## Head proteome of adult Drosophila melanogaster lethal giant larvae (lgl) mutants versus wild type at the 18 h collection

Heads were dissected from adult lgl mutant and wild-type fruit flies, with samples taken at 6-hour intervals across a day; this comparison uses the 18 h collection. Lethal giant larvae is a tumour suppressor that maintains apical-basal cell polarity, and its loss drives neoplastic overgrowth, so lgl flies are used as a cancer model. Proteins were quantified by label-free mass spectrometry.

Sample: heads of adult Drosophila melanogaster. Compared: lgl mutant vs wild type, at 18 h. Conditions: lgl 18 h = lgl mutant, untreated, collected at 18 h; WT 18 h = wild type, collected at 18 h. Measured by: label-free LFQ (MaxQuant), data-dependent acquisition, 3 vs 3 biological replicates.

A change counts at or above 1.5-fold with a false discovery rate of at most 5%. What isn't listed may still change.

Of 914 proteins tested, 14 were higher and 13 lower in “lgl 18 h” than in “WT 18 h”.

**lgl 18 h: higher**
GH08941p (qsm) [Q7K3W4]: 3.4x, 3/3 agree; CG7409 (Dmel\CG7409) [Q9VSA9]: 3.3x, 3/3 agree; UDP-glucose:glycoprotein glucosyltransferase (Uggt) [Q09332]: 3.2x, 3/3 agree; Extended synaptotagmin-like protein 2, isoform A (Esyt2) [Q9VC62]: 2.7x, 3/3 agree; Protein retinal degeneration B (rdgB) [P43125]: 2.5x, 3/3 agree; GH01839p (Dmel\CG14762) [Q7K2X5]: 2.5x, 3/3 agree; Transportin-1 (Tnpo) [Q9VRV8]: 2.2x, 3/3 agree; 1-phosphatidylinositol 4,5-bisphosphate phosphodiesterase classes I and II (Plc21C) [P25455]: 2.2x, 3/3 agree; Inactive serine protease scarface (scaf) [Q7K5M0]: 2.1x, 3/3 agree; Lethal (2) k09913, isoform G (l(2)k09913) [A0A0B4LGC6]: 2.1x, 3/3 agree; LD29830p (Srp54) [Q9VL71]: 2x, 3/3 agree; Rabconnectin-3A (Rbcn-3A) [Q9W425]: 2x, 3/3 agree; Cytochrome c oxidase subunit 1 (mt:CoI) [P00399]: 1.9x, 3/3 agree; Ferritin light chain (Fer2LCH) [Q9VA83]: 1.8x, 3/3 agree.

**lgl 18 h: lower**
Large ribosomal subunit protein eL14 (RpL14) [P55841]: 4.6x, 3/3 agree; GTP cyclohydrolase 1 (Pu) [P48596]: 4.2x, 3/3 agree; Heat shock protein 27 (Hsp27) [P02518]: 2.6x, 3/3 agree; Sorbitol dehydrogenase (Sord1) [O97479]: 2.6x, 3/3 agree; Small ribosomal subunit protein eS4 (RpS4) [P41042]: 2.4x, 3/3 agree; Large ribosomal subunit protein uL10 (RpLP0) [P19889]: 2.3x, 3/3 agree; Small ribosomal subunit protein eS8 (RpS8) [Q8MLY8]: 2.2x, 3/3 agree; Small ribosomal subunit protein eS7 (RpS7) [Q9VA91]: 2.1x, 3/3 agree; Small ribosomal subunit protein eS1 (RpS3A) [P55830]: 2x, 3/3 agree; Protein yellow (yellow-c) [Q9VJQ3]: 2x, 3/3 agree; Small ribosomal subunit protein eS6 (RpS6) [P29327]: 2x, 3/3 agree; Small ribosomal subunit protein uS9 (RpS16) [Q9W237]: 2x, 3/3 agree; Chaperonin containing TCP1 subunit 6 (CCT6) [Q9VXQ5]: 1.9x, 3/3 agree.

Many cytoplasmic ribosomal proteins of both subunits are lower in mutant heads, including RpL14, RpS4, RpLP0 and RpS8. Punch (GTP cyclohydrolase 1), which starts pteridine and tetrahydrobiopterin synthesis, is also lower. Phosphoinositide-signalling proteins rdgB and Plc21C are higher. Mutant and wild-type flies are separate stocks, so genetic background may add to differences attributed to lgl.